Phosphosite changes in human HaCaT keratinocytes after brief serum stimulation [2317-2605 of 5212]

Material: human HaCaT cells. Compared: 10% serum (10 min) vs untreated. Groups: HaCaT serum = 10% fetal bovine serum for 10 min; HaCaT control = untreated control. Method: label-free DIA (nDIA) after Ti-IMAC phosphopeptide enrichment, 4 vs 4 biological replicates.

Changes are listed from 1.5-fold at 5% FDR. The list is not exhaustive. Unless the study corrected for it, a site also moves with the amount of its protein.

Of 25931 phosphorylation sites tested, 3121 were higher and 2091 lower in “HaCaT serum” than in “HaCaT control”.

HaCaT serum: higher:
HNRNPM S633 (Heterogeneous nuclear ribonucleoprotein M) [P52272] | 6.6-fold
GRWD1 T10 (Glutamate-rich WD repeat-containing protein 1) [Q9BQ67] | 6.6-fold
RPRD2 S817 (Regulation of nuclear pre-mRNA domain-containing protein 2) [Q5VT52] | 6.6-fold
PYGO2 S48 (Pygopus homolog 2) [Q9BRQ0] | 6.6-fold
PLEKHA3 S289 (Pleckstrin homology domain-containing family A member 3) [Q9HB20] | 6.6-fold
COPB1 Y521 (Coatomer subunit beta) [P53618] | 6.6-fold
RELL1 T116 (RELT-like protein 1) [Q8IUW5] | 6.5-fold
CLIP2 S337 (CAP-Gly domain-containing linker protein 2) [Q9UDT6] | 6.5-fold
ELP1 S867 (Elongator complex protein 1) [O95163] | 6.5-fold
RSF1 S392 (Remodeling and spacing factor 1) [Q96T23] | 6.5-fold
SH2B1 S88 (SH2B adapter protein 1) [Q9NRF2] | 6.5-fold
RUBCN S562 (Run domain Beclin-1-interacting and cysteine-rich domain-containing protein) [Q92622] | 6.5-fold
FRS2 S327 (Fibroblast growth factor receptor substrate 2) [Q8WU20] | 6.5-fold
PARD3 S201 (Partitioning defective 3 homolog) [Q8TEW0] | 6.5-fold
AKAP17A S440 (A-kinase anchor protein 17A) [Q02040] | 6.5-fold
PRRC2A S456 (Protein PRRC2A) [P48634] | 6.5-fold
ERF S531 (ETS domain-containing transcription factor ERF) [P50548] | 6.5-fold
MAPK3 Y204 (Mitogen-activated protein kinase 3) [P27361] | 6.5-fold
CDC25C T48 (M-phase inducer phosphatase 3) [P30307] | 6.4-fold
FLII T4 (Protein flightless-1 homolog) [Q13045] | 6.4-fold
UBA6 S36 (Ubiquitin-like modifier-activating enzyme 6) [A0AVT1] | 6.4-fold
LAD1 S38 (Ladinin-1) [O00515] | 6.4-fold
ZC3HC1 S354 (Zinc finger C3HC-type protein 1) [Q86WB0] | 6.4-fold
DNTTIP2 S569 (Deoxynucleotidyltransferase terminal-interacting protein 2) [Q5QJE6] | 6.4-fold
AFF4 S90 (AF4/FMR2 family member 4) [Q9UHB7] | 6.4-fold
NUP153 S655 (Nuclear pore complex protein Nup153) [P49790] | 6.4-fold
KIF23 T927 (Kinesin-like protein KIF23) [Q02241] | 6.4-fold
MAP3K9 S548 (Mitogen-activated protein kinase kinase kinase 9) [P80192] | 6.4-fold
UCK1 S253 (Uridine-cytidine kinase 1) [Q9HA47] | 6.4-fold
RHPN2 T31 (Rhophilin-2) [Q8IUC4] | 6.4-fold
TRIP10 S354 (Cdc42-interacting protein 4) [Q15642] | 6.4-fold
TJP1 S337 (Tight junction protein 1) [Q07157] | 6.3-fold
STK11 Y36 (Serine/threonine-protein kinase STK11) [Q15831] | 6.3-fold
PLEC S4054 (Plectin) [Q15149] | 6.3-fold
TNS4 S228 (Tensin-4) [Q8IZW8] | 6.3-fold
ARHGEF12 S1288 (Rho guanine nucleotide exchange factor 12) [Q9NZN5] | 6.3-fold
NOP2 S58 (28S rRNA (cytosine(4447)-C(5))-methyltransferase) [P46087] | 6.3-fold
TRA2A S236 (Transformer-2 protein homolog alpha) [Q13595] | 6.3-fold
IRS1 S330 (Insulin receptor substrate 1) [P35568] | 6.3-fold
KDM5C S1136 (Lysine-specific demethylase 5C) [P41229] | 6.3-fold
MAST4 S2552 (Microtubule-associated serine/threonine-protein kinase 4) [O15021] | 6.3-fold
NOSIP S36 (Nitric oxide synthase-interacting protein) [Q9Y314] | 6.3-fold
TSC2 S1254 (Tuberin) [P49815] | 6.3-fold
ESPN S515 (Espin) [B1AK53] | 6.3-fold
BCL11A S540 (BCL11 transcription factor A) [Q9H165] | 6.2-fold
NCAPD3 S1372 (Condensin-2 complex subunit D3) [P42695] | 6.2-fold
CLIP2 S352 (CAP-Gly domain-containing linker protein 2) [Q9UDT6] | 6.2-fold
ANAPC1 Y571 (Anaphase-promoting complex subunit 1) [Q9H1A4] | 6.2-fold
MATR3 S157 (Matrin-3) [P43243] | 6.2-fold
SIPA1L3 S1440 (Signal-induced proliferation-associated 1-like protein 3) [O60292] | 6.2-fold
THRAP3 S444 (Thyroid hormone receptor-associated protein 3) [Q9Y2W1] | 6.2-fold
REEP3 Y190 (Receptor expression-enhancing protein 3) [Q6NUK4] | 6.2-fold
SYMPK S494 (Symplekin) [Q92797] | 6.2-fold
SET S28 (Protein SET) [Q01105] | 6.2-fold
MED13 S481 (Mediator of RNA polymerase II transcription subunit 13) [Q9UHV7] | 6.2-fold
EPS8L2 S197 (Epidermal growth factor receptor kinase substrate 8-like protein 2) [Q9H6S3] | 6.2-fold
CRYBG1 S424 (Beta/gamma crystallin domain-containing protein 1) [Q9Y4K1] | 6.1-fold
NDRG1 S330 (Protein NDRG1) [Q92597] | 6.1-fold
CTDP1 S839 (RNA polymerase II subunit A C-terminal domain phosphatase) [Q9Y5B0] | 6.1-fold
ACACA S23 (Acetyl-CoA carboxylase 1) [Q13085] | 6.1-fold
ZNF609 S392 (Zinc finger protein 609) [O15014] | 6.1-fold
CSTF2T T320 (Cleavage stimulation factor subunit 2 tau variant) [Q9H0L4] | 6.1-fold
BLM S419 (RecQ-like DNA helicase BLM) [P54132] | 6.1-fold
RAB11FIP2 S388 (Rab11 family-interacting protein 2) [Q7L804] | 6.1-fold
PRAG1 S852 (Inactive tyrosine-protein kinase PRAG1) [Q86YV5] | 6.1-fold
EPS8L2 S40 (Epidermal growth factor receptor kinase substrate 8-like protein 2) [Q9H6S3] | 6.1-fold
SLF2 S340 (SMC5-SMC6 complex localization factor protein 2) [Q8IX21] | 6.1-fold
DDB1 Y718 (DNA damage-binding protein 1) [Q16531] | 6-fold
DCAF11 S7 (DDB1- and CUL4-associated factor 11) [Q8TEB1] | 6-fold
WNK1 S167 (Serine/threonine-protein kinase WNK1) [Q9H4A3] | 6-fold
AFDN S1328 (Afadin) [P55196] | 6-fold
RBBP8 S379 (DNA endonuclease RBBP8) [Q99708] | 6-fold
LIAT1 T439 (Protein LIAT1) [Q6ZQX7] | 6-fold
ACIN1 S825 (Apoptotic chromatin condensation inducer in the nucleus) [Q9UKV3] | 6-fold
PRKRA S167 (Interferon-inducible double-stranded RNA-dependent protein kinase activator A) [O75569] | 6-fold
SMC5 S25 (Structural maintenance of chromosomes protein 5) [Q8IY18] | 6-fold
UBE4B T30 (Ubiquitin conjugation factor E4 B) [O95155] | 6-fold
TAF15 S375 (TATA-binding protein-associated factor 2N) [Q92804] | 6-fold
PRPF8 T2044 (Pre-mRNA-processing-splicing factor 8) [Q6P2Q9] | 6-fold
GAB1 S274 (GRB2-associated-binding protein 1) [Q13480] | 6-fold
NCBP1 T21 (Nuclear cap-binding protein subunit 1) [Q09161] | 6-fold
KNL1 S1675 (Outer kinetochore KNL1 complex subunit KNL1) [Q8NG31] | 6-fold
ZNF609 S413 (Zinc finger protein 609) [O15014] | 6-fold
ZNF106 S937 (Zinc finger protein 106) [Q9H2Y7] | 6-fold
MAPK1 Y187 (Mitogen-activated protein kinase 1) [P28482] | 6-fold
GTF2I S722 (General transcription factor II-I) [P78347] | 6-fold
SDHA T396 (Succinate dehydrogenase [ubiquinone] flavoprotein subunit, mitochondrial) [P31040] | 6-fold
CCDC120 S615 (Coiled-coil domain-containing protein 120) [Q96HB5] | 5.9-fold
ZC3H18 S89 (Zinc finger CCCH domain-containing protein 18) [Q86VM9] | 5.9-fold
SENP1 S57 (Sentrin-specific protease 1) [Q9P0U3] | 5.9-fold
ARHGAP29 S357 (Rho GTPase-activating protein 29) [Q52LW3] | 5.9-fold
FAM83H S1025 (Protein FAM83H) [Q6ZRV2] | 5.9-fold
LIMD1 T69 (LIM domain-containing protein 1) [Q9UGP4] | 5.9-fold
RASAL2 S954 (Ras GTPase-activating protein nGAP) [Q9UJF2] | 5.9-fold
ZC3H14 S327 (Zinc finger CCCH domain-containing protein 14) [Q6PJT7] | 5.9-fold
TACC1 S276 (Transforming acidic coiled-coil-containing protein 1) [O75410] | 5.9-fold
FLNA S2526 (Filamin-A) [P21333] | 5.9-fold
ZNF106 S452 (Zinc finger protein 106) [Q9H2Y7] | 5.8-fold
ZC3H11A S758 (Zinc finger CCCH domain-containing protein 11A) [O75152] | 5.8-fold
UBE2T S184 (Ubiquitin-conjugating enzyme E2 T) [Q9NPD8] | 5.8-fold
TACC3 T590 (Transforming acidic coiled-coil-containing protein 3) [Q9Y6A5] | 5.8-fold
TMEM94 S798 (Transmembrane protein 94) [Q12767] | 5.8-fold
HINFP S398 (Histone H4 transcription factor) [Q9BQA5] | 5.8-fold
AP3D1 S658 (AP-3 complex subunit delta-1) [O14617] | 5.8-fold
PLEKHG3 S741 (Pleckstrin homology domain-containing family G member 3) [A1L390] | 5.8-fold
RRBP1 T684 (Ribosome-binding protein 1) [Q9P2E9] | 5.8-fold
TENT4B S484 (Terminal nucleotidyltransferase 4B) [Q8NDF8] | 5.8-fold
PTPN18 S341 (Tyrosine-protein phosphatase non-receptor type 18) [Q99952] | 5.8-fold
MADD S818 (MAP kinase-activating death domain protein) [Q8WXG6] | 5.8-fold
PPP1R12C S407 (Protein phosphatase 1 regulatory subunit 12C) [Q9BZL4] | 5.8-fold
PLEKHG3 S485 (Pleckstrin homology domain-containing family G member 3) [A1L390] | 5.8-fold
DAXX S647 (Death domain-associated protein 6) [Q9UER7] | 5.7-fold
THRAP3 S616 (Thyroid hormone receptor-associated protein 3) [Q9Y2W1] | 5.7-fold
KMT2D S2726 (Histone-lysine N-methyltransferase 2D) [O14686] | 5.7-fold
SMAP S87 (Small acidic protein) [O00193] | 5.7-fold
CCM2 S393 (Cerebral cavernous malformations 2 protein) [Q9BSQ5] | 5.7-fold
CBLB S977 (E3 ubiquitin-protein ligase CBL-B) [Q13191] | 5.7-fold
ELMO3 S332 (Engulfment and cell motility protein 3) [Q96BJ8] | 5.7-fold
OSBPL7 T42 (Oxysterol-binding protein-related protein 7) [Q9BZF2] | 5.7-fold
UBN2 S78 (Ubinuclein-2) [Q6ZU65] | 5.7-fold
SLC9A1 S703 (Sodium/hydrogen exchanger 1) [P19634] | 5.7-fold
ATP2B4 S1153 (Plasma membrane calcium-transporting ATPase 4) [P23634] | 5.7-fold
EEIG1 S311 (Early estrogen-induced gene 1 protein) [Q5T9C2] | 5.7-fold
TP53BP1 T593 (TP53-binding protein 1) [Q12888] | 5.7-fold
TRRAP S2077 (Transformation/transcription domain-associated protein) [Q9Y4A5] | 5.7-fold
SH3BP4 S131 (SH3 domain-binding protein 4) [Q9P0V3] | 5.7-fold
AHNAK T99 (Neuroblast differentiation-associated protein AHNAK) [Q09666] | 5.7-fold
WNK1 S2372 (Serine/threonine-protein kinase WNK1) [Q9H4A3] | 5.7-fold
TAF7 S171 (Transcription initiation factor TFIID subunit 7) [Q15545] | 5.7-fold
MDFIC S124 (MyoD family inhibitor domain-containing protein) [Q9P1T7] | 5.7-fold
GTF2I S231 (General transcription factor II-I) [P78347] | 5.6-fold
TACC2 S1283 (Transforming acidic coiled-coil-containing protein 2) [O95359] | 5.6-fold
RAI1 T1068 (Retinoic acid-induced protein 1) [Q7Z5J4] | 5.6-fold
RDX S532 (Radixin) [P35241] | 5.6-fold
AFF1 T376 (AF4/FMR2 family member 1) [P51825] | 5.6-fold
EIF3CL S910 (Eukaryotic translation initiation factor 3 subunit C-like protein) [B5ME19] | 5.6-fold
HUWE1 S2595 (E3 ubiquitin-protein ligase HUWE1) [Q7Z6Z7] | 5.6-fold
WDR59 S830 (GATOR2 complex protein WDR59) [Q6PJI9] | 5.6-fold
RGS12 S172 (Regulator of G-protein signaling 12) [O14924] | 5.6-fold
CHEK1 S280 (Serine/threonine-protein kinase Chk1) [O14757] | 5.6-fold
SOCS6 S311 (Suppressor of cytokine signaling 6) [O14544] | 5.6-fold
ADAM17 T735 (Disintegrin and metalloproteinase domain-containing protein 17) [P78536] | 5.6-fold
SSH1 S261 (Protein phosphatase Slingshot homolog 1) [Q8WYL5] | 5.6-fold
EIF3A S1028 (Eukaryotic translation initiation factor 3 subunit A) [Q14152] | 5.6-fold
PDCD4 S457 (Programmed cell death protein 4) [Q53EL6] | 5.6-fold

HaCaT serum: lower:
GPRIN1 S452 (G protein-regulated inducer of neurite outgrowth 1) [Q7Z2K8] | 3.1-fold
CTTN S282 (Src substrate cortactin) [Q14247] | 3.1-fold
HELB S1058 (DNA helicase B) [Q8NG08] | 3.1-fold
USP31 S1111 (Ubiquitin carboxyl-terminal hydrolase 31) [Q70CQ4] | 3.1-fold
SPAG9 T586 (C-Jun-amino-terminal kinase-interacting protein 4) [O60271] | 3.1-fold
YIF1B T13 (Protein YIF1B) [Q5BJH7] | 3.1-fold
C6orf132 S558 (Uncharacterized protein C6orf132) [Q5T0Z8] | 3.1-fold
GTF2F1 S436 (General transcription factor IIF subunit 1) [P35269] | 3.1-fold
SYNPO S854 (Synaptopodin) [Q8N3V7] | 3.1-fold
FOXO1 S432 (Forkhead box protein O1) [Q12778] | 3.1-fold
BAZ2B S1592 (Bromodomain adjacent to zinc finger domain protein 2B) [Q9UIF8] | 3.1-fold
WHAMM S181 (WASP homolog-associated protein with actin, membranes and microtubules) [Q8TF30] | 3.1-fold
C2CD4C S273 (C2 calcium-dependent domain-containing protein 4C) [Q8TF44] | 3.1-fold
CDC7 S27 (Cell division cycle 7-related protein kinase) [O00311] | 3.1-fold
LIMK1 S310 (LIM domain kinase 1) [P53667] | 3.1-fold
GPBP1L1 T301 (Vasculin-like protein 1) [Q9HC44] | 3.1-fold
RHPN2 S654 (Rhophilin-2) [Q8IUC4] | 3.1-fold
MKI67 T1261 (Proliferation marker protein Ki-67) [P46013] | 3.1-fold
RRM2 S20 (Ribonucleoside-diphosphate reductase subunit M2) [P31350] | 3.1-fold
EHBP1L1 S462 (EH domain-binding protein 1-like protein 1) [Q8N3D4] | 3-fold
PSIP1 S177 (PC4 and SFRS1-interacting protein) [O75475] | 3-fold
KRT18 S47 (Keratin, type I cytoskeletal 18) [P05783] | 3-fold
LRRFIP1 S116 (Leucine-rich repeat flightless-interacting protein 1) [Q32MZ4] | 3-fold
INO80D S232 (INO80 complex subunit D) [Q53TQ3] | 3-fold
ABLIM1 S540 (Actin-binding LIM protein 1) [O14639] | 3-fold
MLF1 S240 (Myeloid leukemia factor 1) [P58340] | 3-fold
CHD6 S1174 (Chromodomain-helicase-DNA-binding protein 6) [Q8TD26] | 3-fold
YTHDC1 S120 (YTH domain-containing protein 1) [Q96MU7] | 3-fold
WASF2 S215 (Actin-binding protein WASF2) [Q9Y6W5] | 3-fold
AHNAK S4522 (Neuroblast differentiation-associated protein AHNAK) [Q09666] | 3-fold
SH2B2 S141 (SH2B adapter protein 2) [O14492] | 3-fold
NEDD4L S483 (E3 ubiquitin-protein ligase NEDD4-like) [Q96PU5] | 3-fold
OSBPL10 S64 (Oxysterol-binding protein-related protein 10) [Q9BXB5] | 3-fold
CRTC3 S329 (CREB-regulated transcription coactivator 3) [Q6UUV7] | 3-fold
CRTC3 S370 (CREB-regulated transcription coactivator 3) [Q6UUV7] | 3-fold
ARHGEF40 T371 (Rho guanine nucleotide exchange factor 40) [Q8TER5] | 3-fold
MEF2D S444 (Myocyte-specific enhancer factor 2D) [Q14814] | 3-fold
ESYT2 T705 (Extended synaptotagmin-2) [A0FGR8] | 3-fold
KRT80 T28 (Keratin, type II cytoskeletal 80) [Q6KB66] | 2.9-fold
PEAK1 T647 (Inactive tyrosine-protein kinase PEAK1) [Q9H792] | 2.9-fold
EIF4ENIF1 T769 (Eukaryotic translation initiation factor 4E transporter) [Q9NRA8] | 2.9-fold
HSPA14 T420 (Heat shock 70 kDa protein 14) [Q0VDF9] | 2.9-fold
KRI1 S639 (Protein KRI1 homolog) [Q8N9T8] | 2.9-fold
WASHC2A T437 (WASH complex subunit 2A) [Q641Q2] | 2.9-fold
KDF1 S186 (Keratinocyte differentiation factor 1) [Q8NAX2] | 2.9-fold
FAM83B T782 (Protein FAM83B) [Q5T0W9] | 2.9-fold
NCOA5 T274 (Nuclear receptor coactivator 5) [Q9HCD5] | 2.9-fold
CEP78 S654 (Centrosomal protein of 78 kDa) [Q5JTW2] | 2.9-fold
GSE1 Y712 (Genetic suppressor element 1) [Q14687] | 2.9-fold
UBN2 S1036 (Ubinuclein-2) [Q6ZU65] | 2.9-fold
EHBP1L1 S1123 (EH domain-binding protein 1-like protein 1) [Q8N3D4] | 2.9-fold
MYO9A S2425 (Unconventional myosin-IXa) [B2RTY4] | 2.9-fold
LRCH4 S279 (Leucine-rich repeat and calponin homology domain-containing protein 4) [O75427] | 2.9-fold
PCDH1 S973 (Protocadherin-1) [Q08174] | 2.9-fold
DCP1A S315 (mRNA-decapping enzyme 1A) [Q9NPI6] | 2.9-fold
MYH10 S1956 (Myosin-10) [P35580] | 2.9-fold
OCLN S313 (Occludin) [Q16625] | 2.9-fold
GLI3 S93 (Transcriptional activator GLI3) [P10071] | 2.9-fold
HIVEP2 S819 (Transcription factor HIVEP2) [P31629] | 2.9-fold
FOXM1 S508 (Forkhead box protein M1) [Q08050] | 2.9-fold
PTPN6 Y536 (Tyrosine-protein phosphatase non-receptor type 6) [P29350] | 2.9-fold
CXADR S359 (Coxsackievirus and adenovirus receptor) [P78310] | 2.9-fold
AHNAK2 T15 (Protein AHNAK2) [Q8IVF2] | 2.9-fold
ANAPC2 S218 (Anaphase-promoting complex subunit 2) [Q9UJX6] | 2.9-fold
SLC16A7 S448 (Monocarboxylate transporter 2) [O60669] | 2.9-fold
TMEM51 S182 (Transmembrane protein 51) [Q9NW97] | 2.9-fold
CELSR1 S2784 (Cadherin EGF LAG seven-pass G-type receptor 1) [Q9NYQ6] | 2.9-fold
LYSMD2 S5 (LysM and putative peptidoglycan-binding domain-containing protein 2) [Q8IV50] | 2.9-fold
BRCA1 S1473 (Breast cancer type 1 susceptibility protein) [P38398] | 2.9-fold
CNOT3 S507 (CCR4-NOT transcription complex subunit 3) [O75175] | 2.9-fold
KIAA1191 S183 (Putative monooxygenase p33MONOX) [Q96A73] | 2.8-fold
PDCD4 S71 (Programmed cell death protein 4) [Q53EL6] | 2.8-fold
SIK1B S435 [A0A0B4J2F2] | 2.8-fold
MARK3 S469 (MAP/microtubule affinity-regulating kinase 3) [P27448] | 2.8-fold
PAK4 S148 (Serine/threonine-protein kinase PAK 4) [O96013] | 2.8-fold
MAP7D1 S125 (MAP7 domain-containing protein 1) [Q3KQU3] | 2.8-fold
INSIG2 S8 (Insulin-induced gene 2 protein) [Q9Y5U4] | 2.8-fold
MICALL2 S143 (MICAL-like protein 2) [Q8IY33] | 2.8-fold
FOXJ2 S172 (Forkhead box protein J2) [Q9P0K8] | 2.8-fold
USP8 S153 (Ubiquitin carboxyl-terminal hydrolase 8) [P40818] | 2.8-fold
CEP131 T96 (Centrosomal protein of 131 kDa) [Q9UPN4] | 2.8-fold
ASCC2 S713 (Activating signal cointegrator 1 complex subunit 2) [Q9H1I8] | 2.8-fold
HMGN1 S21 and/or S25 (Non-histone chromosomal protein HMG-14) [P05114] | 2.8-fold
RPS3 S104 (Small ribosomal subunit protein uS3) [P23396] | 2.8-fold
NDC1 T440 (Nucleoporin NDC1) [Q9BTX1] | 2.8-fold
SQSTM1 S207 (Sequestosome-1) [Q13501] | 2.8-fold
MORF4L2 S71 (Mortality factor 4-like protein 2) [Q15014] | 2.8-fold
ATXN2 T580 (Ataxin-2) [Q99700] | 2.8-fold
SIPA1L3 S158 (Signal-induced proliferation-associated 1-like protein 3) [O60292] | 2.8-fold
MISP T377 (Mitotic interactor and substrate of PLK1) [Q8IVT2] | 2.8-fold
KIAA1217 S326 (Sickle tail protein homolog) [Q5T5P2] | 2.8-fold
UTRN S2213 (Utrophin) [P46939] | 2.8-fold
NFAT5 S561 (Nuclear factor of activated T-cells 5) [O94916] | 2.8-fold
PCF11 S1493 (Pre-mRNA cleavage complex 2 protein Pcf11) [O94913] | 2.8-fold
RAPH1 S845 (Ras-associated and pleckstrin homology domains-containing protein 1) [Q70E73] | 2.8-fold
MICALL2 S712 (MICAL-like protein 2) [Q8IY33] | 2.8-fold
PUM1 S229 (Pumilio homolog 1) [Q14671] | 2.8-fold
FAM83B S777 (Protein FAM83B) [Q5T0W9] | 2.8-fold
ZNF609 S1055 (Zinc finger protein 609) [O15014] | 2.8-fold
DUOX1 S965 (Dual oxidase 1) [Q9NRD9] | 2.8-fold
PCDH7 S1000 (Protocadherin-7) [O60245] | 2.8-fold
LRRC45 S661 (Leucine-rich repeat-containing protein 45) [Q96CN5] | 2.8-fold
TNRC6A S1503 (Trinucleotide repeat-containing gene 6A protein) [Q8NDV7] | 2.8-fold
EMSY S823 (BRCA2-interacting transcriptional repressor EMSY) [Q7Z589] | 2.8-fold
TJP2 S1067 (Tight junction protein 2) [Q9UDY2] | 2.8-fold
PDZD2 S2037 (PDZ domain-containing protein 2) [O15018] | 2.8-fold
ASH1L Y188 (Histone-lysine N-methyltransferase ASH1L) [Q9NR48] | 2.8-fold
CASK S51 (Peripheral plasma membrane protein CASK) [O14936] | 2.7-fold
KLF3 S74 (Krueppel-like factor 3) [P57682] | 2.7-fold
MAGI3 S676 (Membrane-associated guanylate kinase, WW and PDZ domain-containing protein 3) [Q5TCQ9] | 2.7-fold
TNK1 S468 (Non-receptor tyrosine-protein kinase TNK1) [Q13470] | 2.7-fold
PUM2 S102 (Pumilio homolog 2) [Q8TB72] | 2.7-fold
MEF2D S251 (Myocyte-specific enhancer factor 2D) [Q14814] | 2.7-fold
CASKIN2 S705 (Caskin-2) [Q8WXE0] | 2.7-fold
RIF1 S7 (Telomere-associated protein RIF1) [Q5UIP0] | 2.7-fold
PPFIA1 S1172 (Liprin-alpha-1) [Q13136] | 2.7-fold
EPN3 S460 (Epsin-3) [Q9H201] | 2.7-fold
CDK12 S685 (Cyclin-dependent kinase 12) [Q9NYV4] | 2.7-fold
ZNF185 S268 (Zinc finger protein 185) [O15231] | 2.7-fold
SH3BP4 S251 (SH3 domain-binding protein 4) [Q9P0V3] | 2.7-fold
COBL S269 (Protein cordon-bleu) [O75128] | 2.7-fold
CLASP1 S1091 (CLIP-associating protein 1) [Q7Z460] | 2.7-fold
KRT18 S44 (Keratin, type I cytoskeletal 18) [P05783] | 2.7-fold
SIPA1L1 S255 (Signal-induced proliferation-associated 1-like protein 1) [O43166] | 2.7-fold
TMEM238 S154 (Transmembrane protein 238) [C9JI98] | 2.7-fold
RICTOR S1144 (Rapamycin-insensitive companion of mTOR) [Q6R327] | 2.7-fold
C2CD2 S441 (C2 domain-containing protein 2) [Q9Y426] | 2.7-fold
EXOC7 S250 (Exocyst complex component 7) [Q9UPT5] | 2.7-fold
ARHGAP29 T22 (Rho GTPase-activating protein 29) [Q52LW3] | 2.7-fold
FOXP1 S83 (Forkhead box protein P1) [Q9H334] | 2.7-fold
SRGAP1 S906 (SLIT-ROBO Rho GTPase-activating protein 1) [Q7Z6B7] | 2.7-fold
OSBPL11 S181 (Oxysterol-binding protein-related protein 11) [Q9BXB4] | 2.7-fold
FBXO42 S499 (F-box only protein 42) [Q6P3S6] | 2.7-fold
SEPTIN9 T142 (Septin-9) [Q9UHD8] | 2.7-fold
FBXL18 S464 (F-box/LRR-repeat protein 18) [Q96ME1] | 2.7-fold
FOXC1 S521 (Forkhead box protein C1) [Q12948] | 2.7-fold
PAN3 S354 (PAN2-PAN3 deadenylation complex subunit PAN3) [Q58A45] | 2.7-fold
SRSF7 S165 (Serine/arginine-rich splicing factor 7) [Q16629] | 2.7-fold
MLXIP S9 (MLX-interacting protein) [Q9HAP2] | 2.7-fold
GIT2 S415 (ARF GTPase-activating protein GIT2) [Q14161] | 2.7-fold
STK10 S485 (Serine/threonine-protein kinase 10) [O94804] | 2.7-fold
FOXO3B S128 (Forkhead box protein O3B) [A0A2Z4LIS9] | 2.7-fold
ABL1 S569 (Tyrosine-protein kinase ABL1) [P00519] | 2.7-fold
FAM83B S899 (Protein FAM83B) [Q5T0W9] | 2.7-fold